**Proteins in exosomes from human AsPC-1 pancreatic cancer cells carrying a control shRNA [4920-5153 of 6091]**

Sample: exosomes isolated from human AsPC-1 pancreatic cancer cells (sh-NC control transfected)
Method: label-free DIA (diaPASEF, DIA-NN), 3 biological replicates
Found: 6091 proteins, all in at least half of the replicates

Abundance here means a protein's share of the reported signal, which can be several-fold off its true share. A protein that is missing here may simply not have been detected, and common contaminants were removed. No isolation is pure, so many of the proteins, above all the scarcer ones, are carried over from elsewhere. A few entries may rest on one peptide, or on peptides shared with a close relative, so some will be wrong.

| Rank | Gene name | Accession | Description | Abundance (ppm) | Seen in |
| --- | --- | --- | --- | --- | --- |
| 4920 | IFNAR1 | P17181 | Interferon alpha/beta receptor 1 | 14 | 3/3 |
| 4921 | PRKD2 | Q9BZL6 | Serine/threonine-protein kinase D2 | 14 | 3/3 |
| 4922 | MOB3A | Q96BX8 | MOB kinase activator 3A | 14 | 3/3 |
| 4923 | BNC2 | Q6ZN30 | Zinc finger protein basonuclin-2 | 14 | 3/3 |
| 4924 | MIA2 | Q96PC5 | Melanoma inhibitory activity protein 2 | 14 | 3/3 |
| 4925 | PAXIP1 | Q6ZW49 | PAX-interacting protein 1 | 14 | 3/3 |
| 4926 | TMEM181 | Q9P2C4 | Transmembrane protein 181 | 14 | 3/3 |
| 4927 | GBP4 | Q96PP9 | Guanylate-binding protein 4 | 14 | 3/3 |
| 4928 | LIN9 | Q5TKA1 | Protein lin-9 homolog | 14 | 3/3 |
| 4929 | EVI2A | P22794 | Protein EVI2A | 14 | 3/3 |
| 4930 | TMEM154 | Q6P9G4 | Transmembrane protein 154 | 14 | 3/3 |
| 4931 | MED12 | Q93074 | Mediator of RNA polymerase II transcription subunit 12 | 14 | 3/3 |
| 4932 | ATP5F1D | P30049 | ATP synthase F(1) complex subunit delta, mitochondrial | 14 | 3/3 |
| 4933 | NFATC1 | O95644 | Nuclear factor of activated T-cells, cytoplasmic 1 | 14 | 3/3 |
| 4934 | NDUFB3 | O43676 | NADH dehydrogenase [ubiquinone] 1 beta subcomplex subunit 3 | 14 | 3/3 |
| 4935 | RNASEH2C | Q8TDP1 | Ribonuclease H2 subunit C | 14 | 3/3 |
| 4936 | FDXR | P22570 | NADPH:adrenodoxin oxidoreductase, mitochondrial | 14 | 2/3 |
| 4937 | GALNT4 | Q8N4A0 | Polypeptide N-acetylgalactosaminyltransferase 4 | 14 | 3/3 |
| 4938 | STK39 | Q9UEW8 | STE20/SPS1-related proline-alanine-rich protein kinase | 14 | 3/3 |
| 4939 | MRPS7 | Q9Y2R9 | Small ribosomal subunit protein uS7m | 14 | 3/3 |
| 4940 | HMGXB4 | Q9UGU5 | HMG domain-containing protein 4 | 14 | 3/3 |
| 4941 | MBTPS1 | Q14703 | Membrane-bound transcription factor site-1 protease | 14 | 3/3 |
| 4942 | LPCAT1 | Q8NF37 | Lysophosphatidylcholine acyltransferase 1 | 14 | 3/3 |
| 4943 | MRPL1 | Q9BYD6 | Large ribosomal subunit protein uL1m | 14 | 3/3 |
| 4944 | LEMD2 | Q8NC56 | LEM domain-containing protein 2 | 14 | 3/3 |
| 4945 | ETFDH | Q16134 | Electron transfer flavoprotein-ubiquinone oxidoreductase, mitochondrial | 14 | 3/3 |
| 4946 | SMURF2 | Q9HAU4 | E3 ubiquitin-protein ligase SMURF2 | 14 | 3/3 |
| 4947 | LAMC2 | Q13753 | Laminin subunit gamma-2 | 14 | 2/3 |
| 4948 | HNMT | P50135 | Histamine N-methyltransferase | 14 | 3/3 |
| 4949 | AHCTF1 | Q8WYP5 | Protein ELYS | 14 | 3/3 |
| 4950 | CDK12 | Q9NYV4 | Cyclin-dependent kinase 12 | 14 | 3/3 |
| 4951 | GTF3C3 | Q9Y5Q9 | General transcription factor 3C polypeptide 3 | 14 | 3/3 |
| 4952 | SNX30 | Q5VWJ9 | Sorting nexin-30 | 14 | 3/3 |
| 4953 | CRAT | P43155 | Carnitine O-acetyltransferase | 14 | 3/3 |
| 4954 | SARNP | P82979 | SAP domain-containing ribonucleoprotein | 14 | 2/3 |
| 4955 | GABPA | Q06546 | GA-binding protein alpha chain | 14 | 3/3 |
| 4956 | RPRD1A | Q96P16 | Regulation of nuclear pre-mRNA domain-containing protein 1A | 14 | 2/3 |
| 4957 | ING5 | Q8WYH8 | Inhibitor of growth protein 5 | 14 | 3/3 |
| 4958 | RLF | Q13129 | Zinc finger protein Rlf | 14 | 3/3 |
| 4959 | AARSD1 | Q9BTE6 | Alanyl-tRNA editing protein Aarsd1 | 14 | 3/3 |
| 4960 | KMT2C | Q8NEZ4 | Histone-lysine N-methyltransferase 2C | 14 | 2/3 |
| 4961 | KIFAP3 | Q92845 | Kinesin-associated protein 3 | 14 | 3/3 |
| 4962 | BCKDK | O14874 | Branched-chain alpha-ketoacid dehydrogenase kinase | 14 | 3/3 |
| 4963 | TPMT | P51580 | Thiopurine S-methyltransferase | 14 | 3/3 |
| 4964 | PHF14 | O94880 | PHD finger protein 14 | 14 | 3/3 |
| 4965 | SDCBP2 | Q9H190 | Syntenin-2 | 14 | 3/3 |
| 4966 | EMC3 | Q9P0I2 | ER membrane protein complex subunit 3 | 14 | 3/3 |
| 4967 | CHIC1 | Q5VXU3 | Cysteine-rich hydrophobic domain-containing protein 1 | 14 | 2/3 |
| 4968 | FAM136A | Q96C01 | Protein FAM136A | 14 | 3/3 |
| 4969 | TRIM11 | Q96F44 | E3 ubiquitin-protein ligase TRIM11 | 14 | 3/3 |
| 4970 | STARD3NL | O95772 | STARD3 N-terminal-like protein | 14 | 3/3 |
| 4971 | PAAT | Q9H8K7 | ATPase PAAT | 14 | 3/3 |
| 4972 | DHRS11 | Q6UWP2 | Dehydrogenase/reductase SDR family member 11 | 13 | 3/3 |
| 4973 | TBC1D2 | Q9BYX2 | TBC1 domain family member 2A | 13 | 3/3 |
| 4974 | FTO | Q9C0B1 | Alpha-ketoglutarate-dependent dioxygenase FTO | 13 | 3/3 |
| 4975 | ALDOB | P05062 | Fructose-bisphosphate aldolase B | 13 | 3/3 |
| 4976 | CDC20 | Q12834 | Cell division cycle protein 20 homolog | 13 | 3/3 |
| 4977 | SLC25A11 | Q02978 | Mitochondrial 2-oxoglutarate/malate carrier protein | 13 | 3/3 |
| 4978 | PLIN4 | Q96Q06 | Perilipin-4 | 13 | 3/3 |
| 4979 | MX2 | P20592 | Interferon-induced GTP-binding protein Mx2 | 13 | 3/3 |
| 4980 | GTF2H5 | Q6ZYL4 | General transcription factor IIH subunit 5 | 13 | 2/3 |
| 4981 | FBXO3 | Q9UK99 | F-box only protein 3 | 13 | 3/3 |
| 4982 | BDH2 | Q9BUT1 | Dehydrogenase/reductase SDR family member 6 | 13 | 3/3 |
| 4983 | LUZP1 | Q86V48 | Leucine zipper protein 1 | 13 | 3/3 |
| 4984 | CTDP1 | Q9Y5B0 | RNA polymerase II subunit A C-terminal domain phosphatase | 13 | 3/3 |
| 4985 | IGBP1 | P78318 | Immunoglobulin-binding protein 1 | 13 | 3/3 |
| 4986 | CRYAB | P02511 | Alpha-crystallin B chain | 13 | 3/3 |
| 4987 | HTRA2 | O43464 | Serine protease HTRA2, mitochondrial | 13 | 3/3 |
| 4988 | ABL2 | P42684 | Tyrosine-protein kinase ABL2 | 13 | 3/3 |
| 4989 | TEX10 | Q9NXF1 | Testis-expressed protein 10 | 13 | 3/3 |
| 4990 | CYP2S1 | Q96SQ9 | Cytochrome P450 2S1 | 13 | 2/3 |
| 4991 | RHBDF1 | Q96CC6 | Inactive rhomboid protein 1 | 13 | 3/3 |
| 4992 | MAN2C1 | Q9NTJ4 | Alpha-mannosidase 2C1 | 13 | 3/3 |
| 4993 | TRAF3 | Q13114 | TNF receptor-associated factor 3 | 13 | 3/3 |
| 4994 | CISD1 | Q9NZ45 | CDGSH iron-sulfur domain-containing protein 1 | 13 | 3/3 |
| 4995 | NDUFB5 | O43674 | NADH dehydrogenase [ubiquinone] 1 beta subcomplex subunit 5, mitochondrial | 13 | 2/3 |
| 4996 | AKT2 | P31751 | RAC-beta serine/threonine-protein kinase | 13 | 3/3 |
| 4997 | HDHD5 | Q9BXW7 | Haloacid dehalogenase-like hydrolase domain-containing 5 | 13 | 3/3 |
| 4998 | EHHADH | Q08426 | Peroxisomal bifunctional enzyme | 13 | 3/3 |
| 4999 | ZNF787 | Q6DD87 | Zinc finger protein 787 | 13 | 3/3 |
| 5000 | ARMC10 | Q8N2F6 | Armadillo repeat-containing protein 10 | 13 | 3/3 |
| 5001 | BAG1 | Q99933 | BAG family molecular chaperone regulator 1 | 13 | 3/3 |
| 5002 | NDC80 | O14777 | Kinetochore protein NDC80 homolog | 13 | 3/3 |
| 5003 | GALE | Q14376 | UDP-glucose 4-epimerase | 13 | 3/3 |
| 5004 | VAV2 | P52735 | Guanine nucleotide exchange factor VAV2 | 13 | 3/3 |
| 5005 | DENND3 | A2RUS2 | DENN domain-containing protein 3 | 13 | 3/3 |
| 5006 | NAA38 | Q9BRA0 | N-alpha-acetyltransferase 38, NatC auxiliary subunit | 13 | 3/3 |
| 5007 | UHRF2 | Q96PU4 | E3 ubiquitin-protein ligase UHRF2 | 13 | 2/3 |
| 5008 | ZDHHC13 | Q8IUH4 | Palmitoyltransferase ZDHHC13 | 13 | 3/3 |
| 5009 | PARVA | Q9NVD7 | Alpha-parvin | 13 | 3/3 |
| 5010 | FCGR3B | O75015 | Low affinity immunoglobulin gamma Fc region receptor III-B | 13 | 3/3 |
| 5011 | DEPDC7 | Q96QD5 | DEP domain-containing protein 7 | 13 | 3/3 |
| 5012 | MRPS23 | Q9Y3D9 | Small ribosomal subunit protein mS23 | 13 | 3/3 |
| 5013 | CDK17 | Q00537 | Cyclin-dependent kinase 17 | 13 | 3/3 |
| 5014 | TRMT1L | Q7Z2T5 | tRNA (guanine(27)-N(2))-dimethyltransferase | 13 | 3/3 |
| 5015 | SERPINE1 | P05121 | Plasminogen activator inhibitor 1 | 13 | 3/3 |
| 5016 | MAZ | P56270 | Myc-associated zinc finger protein | 13 | 3/3 |
| 5017 | LAMA5 | O15230 | Laminin subunit alpha-5 | 13 | 3/3 |
| 5018 | ARMC9 | Q7Z3E5 | LisH domain-containing protein ARMC9 | 13 | 3/3 |
| 5019 | THNSL1 | Q8IYQ7 | Threonine synthase-like 1 | 13 | 2/3 |
| 5020 | PTMA | P06454 | Prothymosin alpha | 13 | 3/3 |
| 5021 | RBP2 | P50120 | Retinol-binding protein 2 | 13 | 3/3 |
| 5022 | HERC2 | O95714 | E3 ubiquitin-protein ligase HERC2 | 13 | 3/3 |
| 5023 | ELOVL5 | Q9NYP7 | Very long chain fatty acid elongase 5 | 13 | 3/3 |
| 5024 | RGL2 | O15211 | Ral guanine nucleotide dissociation stimulator-like 2 | 13 | 3/3 |
| 5025 | SH3BP2 | P78314 | SH3 domain-binding protein 2 | 13 | 3/3 |
| 5026 | PADI4 | Q9UM07 | Protein-arginine deiminase type-4 | 13 | 3/3 |
| 5027 | XYLT1 | Q86Y38 | Xylosyltransferase 1 | 13 | 3/3 |
| 5028 | RILPL1 | Q5EBL4 | RILP-like protein 1 | 13 | 3/3 |
| 5029 | RETREG3 | Q86VR2 | Reticulophagy regulator 3 | 13 | 3/3 |
| 5030 | PPM1B | O75688 | Protein phosphatase 1B | 13 | 3/3 |
| 5031 | SIDT2 | Q8NBJ9 | SID1 transmembrane family member 2 | 13 | 3/3 |
| 5032 | LZTR1 | Q8N653 | Leucine-zipper-like transcriptional regulator 1 | 13 | 3/3 |
| 5033 | DDX31 | Q9H8H2 | ATP-dependent DNA helicase DDX31 | 13 | 3/3 |
| 5034 | SNIP1 | Q8TAD8 | Smad nuclear-interacting protein 1 | 13 | 3/3 |
| 5035 | LDLRAP1 | Q5SW96 | Low density lipoprotein receptor adapter protein 1 | 13 | 3/3 |
| 5036 | FAM234B | A2RU67 | Protein FAM234B | 13 | 3/3 |
| 5037 | MAPK8 | P45983 | Mitogen-activated protein kinase 8 | 13 | 3/3 |
| 5038 | SYNE3 | Q6ZMZ3 | Nesprin-3 | 13 | 3/3 |
| 5039 | HAUS8 | Q9BT25 | HAUS augmin-like complex subunit 8 | 13 | 3/3 |
| 5040 | TBC1D1 | Q86TI0 | TBC1 domain family member 1 | 13 | 3/3 |
| 5041 | NIPSNAP1 | Q9BPW8 | Protein NipSnap homolog 1 | 13 | 3/3 |
| 5042 | MDK | P21741 | Midkine | 13 | 3/3 |
| 5043 | VSIR | Q9H7M9 | V-type immunoglobulin domain-containing suppressor of T-cell activation | 13 | 3/3 |
| 5044 | OSBPL2 | Q9H1P3 | Oxysterol-binding protein-related protein 2 | 13 | 3/3 |
| 5045 | CLIC5 | Q9NZA1 | Chloride intracellular channel protein 5 | 13 | 3/3 |
| 5046 | KIFC1 | Q9BW19 | Kinesin-like protein KIFC1 | 13 | 3/3 |
| 5047 | APOBEC3G | Q9HC16 | DNA dC->dU-editing enzyme APOBEC-3G | 13 | 3/3 |
| 5048 | LRP10 | Q7Z4F1 | Low-density lipoprotein receptor-related protein 10 | 13 | 3/3 |
| 5049 | FAM50A | Q14320 | Protein FAM50A | 13 | 3/3 |
| 5050 | TNFSF9 | P41273 | Tumor necrosis factor ligand superfamily member 9 | 13 | 2/3 |
| 5051 | BLTP3A | Q6BDS2 | Bridge-like lipid transfer protein family member 3A | 13 | 3/3 |
| 5052 | CA12 | O43570 | Carbonic anhydrase 12 | 13 | 2/3 |
| 5053 | SLC43A1 | O75387 | Large neutral amino acids transporter small subunit 3 | 13 | 2/3 |
| 5054 | SP1 | P08047 | Transcription factor Sp1 | 13 | 3/3 |
| 5055 | AFG2B | Q9BVQ7 | ATPase family gene 2 protein homolog B | 13 | 3/3 |
| 5056 | PTPN9 | P43378 | Tyrosine-protein phosphatase non-receptor type 9 | 13 | 3/3 |
| 5057 | CD22 | P20273 | B-cell receptor CD22 | 13 | 3/3 |
| 5058 | LFNG | Q8NES3 | Beta-1,3-N-acetylglucosaminyltransferase lunatic fringe | 13 | 3/3 |
| 5059 | HPS5 | Q9UPZ3 | BLOC-2 complex member HPS5 | 13 | 3/3 |
| 5060 | SMG7 | Q92540 | Nonsense-mediated mRNA decay factor SMG7 | 13 | 3/3 |
| 5061 | ALDH1L2 | Q3SY69 | Mitochondrial 10-formyltetrahydrofolate dehydrogenase | 13 | 3/3 |
| 5062 | LMAN2L | Q9H0V9 | VIP36-like protein | 13 | 3/3 |
| 5063 | RPS19BP1 | Q86WX3 | Active regulator of SIRT1 | 13 | 3/3 |
| 5064 | HAUS4 | Q9H6D7 | HAUS augmin-like complex subunit 4 | 13 | 3/3 |
| 5065 | UBR2 | Q8IWV8 | E3 ubiquitin-protein ligase UBR2 | 13 | 3/3 |
| 5066 | NSMCE2 | Q96MF7 | E3 SUMO-protein ligase NSE2 | 13 | 3/3 |
| 5067 | TFB1M | Q8WVM0 | Dimethyladenosine transferase 1, mitochondrial | 13 | 2/3 |
| 5068 | SHBG | P04278 | Sex hormone-binding globulin | 13 | 3/3 |
| 5069 | OIT3 | Q8WWZ8 | Oncoprotein-induced transcript 3 protein | 13 | 3/3 |
| 5070 | AP1G2 | O75843 | AP-1 complex subunit gamma-like 2 | 13 | 3/3 |
| 5071 | MIA3 | Q5JRA6 | Transport and Golgi organization protein 1 homolog | 13 | 3/3 |
| 5072 | FAM20B | O75063 | Glycosaminoglycan xylosylkinase | 13 | 2/3 |
| 5073 | L3HYPDH | Q96EM0 | Trans-3-hydroxy-L-proline dehydratase | 13 | 3/3 |
| 5074 | NDUFB9 | Q9Y6M9 | NADH dehydrogenase [ubiquinone] 1 beta subcomplex subunit 9 | 13 | 3/3 |
| 5075 | FN3K | Q9H479 | Fructosamine-3-kinase | 13 | 3/3 |
| 5076 | MGRN1 | O60291 | E3 ubiquitin-protein ligase MGRN1 | 13 | 3/3 |
| 5077 | PDRG1 | Q9NUG6 | p53 and DNA damage-regulated protein 1 | 13 | 3/3 |
| 5078 | TCF25 | Q9BQ70 | Ribosome quality control complex subunit TCF25 | 13 | 3/3 |
| 5079 | DNAAF5 | Q86Y56 | Dynein axonemal assembly factor 5 | 13 | 3/3 |
| 5080 | ANKH | Q9HCJ1 | Mineralization regulator ANKH | 13 | 3/3 |
| 5081 | SELENOF | O60613 | Selenoprotein F | 13 | 3/3 |
| 5082 | URI1 | O94763 | Unconventional prefoldin RPB5 interactor 1 | 13 | 3/3 |
| 5083 | BPIFB1 | Q8TDL5 | BPI fold-containing family B member 1 | 13 | 2/3 |
| 5084 | STK25 | O00506 | Serine/threonine-protein kinase 25 | 13 | 3/3 |
| 5085 | SPATS2L | Q9NUQ6 | SPATS2-like protein | 13 | 3/3 |
| 5086 | MGAT5 | Q09328 | Alpha-1,6-mannosylglycoprotein 6-beta-N-acetylglucosaminyltransferase A | 13 | 3/3 |
| 5087 | MPHOSPH8 | Q99549 | M-phase phosphoprotein 8 | 13 | 3/3 |
| 5088 | EDRF1 | Q3B7T1 | Erythroid differentiation-related factor 1 | 13 | 3/3 |
| 5089 | TGFBRAP1 | Q8WUH2 | Transforming growth factor-beta receptor-associated protein 1 | 13 | 3/3 |
| 5090 | GGACT | Q9BVM4 | Gamma-glutamylaminecyclotransferase | 12 | 3/3 |
| 5091 | LMBRD2 | Q68DH5 | G-protein coupled receptor-associated protein LMBRD2 | 12 | 3/3 |
| 5092 | PHYKPL | Q8IUZ5 | 5-phosphohydroxy-L-lysine phospho-lyase | 12 | 2/3 |
| 5093 | BRAF | P15056 | Serine/threonine-protein kinase B-raf | 12 | 3/3 |
| 5094 | WAPL | Q7Z5K2 | Wings apart-like protein homolog | 12 | 3/3 |
| 5095 | AFAP1 | Q8N556 | Actin filament-associated protein 1 | 12 | 3/3 |
| 5096 | AMH | P03971 | Muellerian-inhibiting factor | 12 | 3/3 |
| 5097 | LECT2 | O14960 | Leukocyte cell-derived chemotaxin-2 | 12 | 3/3 |
| 5098 | DERA | Q9Y315 | Deoxyribose-phosphate aldolase | 12 | 3/3 |
| 5099 | NUFIP2 | Q7Z417 | FMR1-interacting protein NUFIP2 | 12 | 3/3 |
| 5100 | MORC2 | Q9Y6X9 | ATPase MORC2 | 12 | 3/3 |
| 5101 | DEPTOR | Q8TB45 | DEP domain-containing mTOR-interacting protein | 12 | 3/3 |
| 5102 | MCAT | Q8IVS2 | Malonyl-CoA-acyl carrier protein transacylase, mitochondrial | 12 | 2/3 |
| 5103 | KATNA1 | O75449 | Katanin p60 ATPase-containing subunit A1 | 12 | 3/3 |
| 5104 | CASP2 | P42575 | Caspase-2 | 12 | 2/3 |
| 5105 | FLI1 | Q01543 | Friend leukemia integration 1 transcription factor | 12 | 3/3 |
| 5106 | SMAP1 | Q8IYB5 | Stromal membrane-associated protein 1 | 12 | 3/3 |
| 5107 | CRISPLD2 | Q9H0B8 | Cysteine-rich secretory protein LCCL domain-containing 2 | 12 | 2/3 |
| 5108 | ACE | P12821 | Angiotensin-converting enzyme | 12 | 3/3 |
| 5109 | IGSF6 | O95976 | Immunoglobulin superfamily member 6 | 12 | 3/3 |
| 5110 | PDCL | Q13371 | Phosducin-like protein | 12 | 3/3 |
| 5111 | TJAP1 | Q5JTD0 | Tight junction-associated protein 1 | 12 | 3/3 |
| 5112 | ELL | P55199 | RNA polymerase II elongation factor ELL | 12 | 3/3 |
| 5113 | ATG16L2 | Q8NAA4 | Protein Atg16l2 | 12 | 3/3 |
| 5114 | NPEPL1 | Q8NDH3 | Probable aminopeptidase NPEPL1 | 12 | 3/3 |
| 5115 | DECR2 | Q9NUI1 | Peroxisomal 2,4-dienoyl-CoA reductase [(3E)-enoyl-CoA-producing] | 12 | 3/3 |
| 5116 | TRIM26 | Q12899 | Tripartite motif-containing protein 26 | 12 | 3/3 |
| 5117 | ARL5A | Q9Y689 | ADP-ribosylation factor-like protein 5A | 12 | 2/3 |
| 5118 | CHIC2 | Q9UKJ5 | Cysteine-rich hydrophobic domain-containing protein 2 | 12 | 2/3 |
| 5119 | NOTCH3 | Q9UM47 | Neurogenic locus notch homolog protein 3 | 12 | 3/3 |
| 5120 | ATP9B | O43861 | Probable phospholipid-transporting ATPase IIB | 12 | 3/3 |
| 5121 | SLC25A12 | O75746 | Electrogenic aspartate/glutamate antiporter SLC25A12, mitochondrial | 12 | 3/3 |
| 5122 | AAR2 | Q9Y312 | Protein AAR2 homolog | 12 | 3/3 |
| 5123 | KIF21A | Q7Z4S6 | Kinesin-like protein KIF21A | 12 | 3/3 |
| 5124 | MMAB | Q96EY8 | Corrinoid adenosyltransferase MMAB | 12 | 3/3 |
| 5125 | NELFA | Q9H3P2 | Negative elongation factor A | 12 | 3/3 |
| 5126 | VMP1 | Q96GC9 | Vacuole membrane protein 1 | 12 | 2/3 |
| 5127 | AARS2 | Q5JTZ9 | Alanine--tRNA ligase, mitochondrial | 12 | 3/3 |
| 5128 | PTDSS1 | P48651 | Phosphatidylserine synthase 1 | 12 | 3/3 |
| 5129 | SLAIN2 | Q9P270 | SLAIN motif-containing protein 2 | 12 | 3/3 |
| 5130 | CAP2 | P40123 | Adenylyl cyclase-associated protein 2 | 12 | 2/3 |
| 5131 | SYNJ2 | O15056 | Synaptojanin-2 | 12 | 3/3 |
| 5132 | USE1 | Q9NZ43 | Vesicle transport protein USE1 | 12 | 3/3 |
| 5133 | SKP2 | Q13309 | S-phase kinase-associated protein 2 | 12 | 3/3 |
| 5134 | KIF14 | Q15058 | Kinesin-like protein KIF14 | 12 | 3/3 |
| 5135 | CCN1 | O00622 | CCN family member 1 | 12 | 3/3 |
| 5136 | JUN | P05412 | Transcription factor Jun | 12 | 3/3 |
| 5137 | NCEH1 | Q6PIU2 | Neutral cholesterol ester hydrolase 1 | 12 | 3/3 |
| 5138 | CKS2 | P33552 | Cyclin-dependent kinases regulatory subunit 2 | 12 | 3/3 |
| 5139 | SPRYD4 | Q8WW59 | SPRY domain-containing protein 4 | 12 | 2/3 |
| 5140 | TENT5A | Q96IP4 | Terminal nucleotidyltransferase 5A | 12 | 3/3 |
| 5141 | JUND | P17535 | Transcription factor JunD | 12 | 3/3 |
| 5142 | ABHD16A | O95870 | Phosphatidylserine lipase ABHD16A | 12 | 3/3 |
| 5143 | NDUFA9 | Q16795 | NADH dehydrogenase [ubiquinone] 1 alpha subcomplex subunit 9, mitochondrial | 12 | 2/3 |
| 5144 | TRIT1 | Q9H3H1 | tRNA dimethylallyltransferase | 12 | 3/3 |
| 5145 | HELB | Q8NG08 | DNA helicase B | 12 | 2/3 |
| 5146 | GATD1 | Q8NB37 | Glutamine amidotransferase-like class 1 domain-containing protein 1 | 12 | 3/3 |
| 5147 | KDM3A | Q9Y4C1 | Lysine-specific demethylase 3A | 12 | 3/3 |
| 5148 | RPS6KA5 | O75582 | Ribosomal protein S6 kinase alpha-5 | 12 | 3/3 |
| 5149 | FAM107B | Q9H098 | Protein FAM107B | 12 | 3/3 |
| 5150 | TTK | P33981 | Dual specificity protein kinase TTK | 12 | 3/3 |
| 5151 | UBFD1 | O14562 | Ubiquitin domain-containing protein UBFD1 | 12 | 3/3 |
| 5152 | MRPL24 | Q96A35 | Large ribosomal subunit protein uL24m | 12 | 3/3 |
| 5153 | MRPL4 | Q9BYD3 | Large ribosomal subunit protein uL4m | 12 | 3/3 |